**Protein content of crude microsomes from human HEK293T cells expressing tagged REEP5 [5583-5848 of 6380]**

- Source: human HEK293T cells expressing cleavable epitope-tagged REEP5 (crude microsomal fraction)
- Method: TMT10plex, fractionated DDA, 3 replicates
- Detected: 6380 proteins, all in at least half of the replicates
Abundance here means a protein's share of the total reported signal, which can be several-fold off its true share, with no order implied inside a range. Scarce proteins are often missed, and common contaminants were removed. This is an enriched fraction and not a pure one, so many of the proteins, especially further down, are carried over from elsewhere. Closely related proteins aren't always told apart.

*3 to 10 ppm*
- AASDH
- AHDC1
- AHI1
- AMOTL1
- ARHGAP32
- ARMC9
- ATG5
- ATXN7
- AZI2
- BACH1
- BCAS3
- C19orf47
- C9orf40
- CARS2
- CASP2
- CCDC167
- CCNYL1
- CDC6
- CELSR3
- CENPU
- CFAP410
- CGRRF1
- CILP2
- CRTC3
- DACH1
- DCP1B
- DEF6
- DENND6A
- DHRS3
- DROSHA
- EEPD1
- EGFL7
- ERCC8
- FAM8A1
- GDPGP1
- GPATCH11
- GPATCH2
- GPC6
- GRAMD1B
- GRPEL2
- HAPLN3
- HECW2
- HGH1
- HHIP
- HLA-DQB1
- HMGXB4
- HPS5
- HS1BP3
- IKBKG
- INPP1
- INPP4A
- IPO13
- KDM4A
- LCOR
- LHFPL2
- LONRF2
- MAN2B2
- MAP3K1
- MARCHF5
- MCL1
- MIER3
- N4BP2
- NCKIPSD
- NCOA3
- NELL2
- NRBF2
- NSD3
- NUSAP1
- OGFOD3
- OGG1
- OSBPL10
- PAFAH2
- PARL
- PCCA
- PEX11B
- PHF20
- PIK3CA
- PLD2
- POLE3
- PSEN1
- PTAR1
- PTCD1
- RAB28
- RAVER1
- RFX5
- RHBDF2
- RIPK1
- RIPOR1
- RMND5B
- RREB1
- RRP36
- RTN4RL2
- SEMA4F
- SENP5
- SFMBT1
- SGCB
- SIKE1
- SLC10A4
- SLC27A6
- SLC39A7
- SP3
- SPAG1
- SPR
- SPRYD3
- SRGAP3
- TANC1
- TATDN2
- TCF3
- TNKS
- TOR2A
- TPST1
- TRAPPC12
- TRIM5
- TSC22D2
- UBL7
- UGCG
- USP37
- VPS13D
- VPS54
- VRK3
- WAC
- WDR25
- YJU2B
- ZBTB14
- ZFP64
- ZMIZ2
- ZNF131
- ZNF518A
- ZNF652
- ZNF691
- ZNF700
- ZRANB3
- ZXDC

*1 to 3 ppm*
- ABRAXAS2
- AFTPH
- ARHGEF26
- ARID4A
- ARL3
- ARL6IP6
- BLOC1S3
- C1GALT1C1
- CAV1
- CCDC127
- CCDC66
- CCDC77
- CDON
- CHMP3
- CHMP4A
- CHN1
- CLUAP1
- COQ8B
- CSTPP1
- CXADR
- DBF4
- DCBLD2
- DCHS1
- DDX28
- DIS3L2
- DISC1
- DMXL2
- DNAH1
- DSCC1
- E2F5
- EMILIN2
- EZH2
- FAM117B
- FAT4
- FBXL18
- FBXO3
- FGD6
- FHIP1B
- FIGNL1
- FRMD6
- GAK
- GALNT10
- GALNT11
- GALT
- GLI2
- GPR155
- GREB1L
- GSDMA
- HINT2
- HIVEP1
- HSPA12A
- ICE2
- IL27RA
- ISYNA1
- IVNS1ABP
- JARID2
- KLHL42
- LIMCH1
- LPGAT1
- LRRC42
- MADD
- MAP2K5
- MATK
- MEAK7
- MEF2D
- MINDY2
- MITD1
- MLLT10
- MTRF1
- MUL1
- NADSYN1
- NDUFAF1
- NECTIN2
- NEK2
- NETO2
- OCA2
- PCK2
- PCYOX1L
- PDAP1
- PDZD11
- PGS1
- PIGO
- PKP2
- PLXDC2
- POC1A
- POMT2
- PPP1R18
- PRR11
- R3HDM2
- REXO1
- RFWD3
- RHBDD1
- RHBDD2
- RNF31
- SCARA3
- SCRN2
- SEMA3C
- SERAC1
- SFXN4
- SH3GL3
- SH3GLB2
- SLC35A2
- SLC35F1
- SLC47A1
- SOS2
- SRP19
- STARD13
- STK38
- SUGP1
- TAB2
- TADA3
- TBC1D23
- TCEAL4
- TMEFF1
- TMEM51
- TMPPE
- TOB2
- TRAPPC4
- TRIT1
- TSC22D1
- TTC39C
- TTI1
- TUT1
- UBR1
- UNC5B
- VPS41
- WDTC1
- ZBTB2
- ZCCHC9
- ZNF346
- ZNF593
- ZNF609
- ZNFX1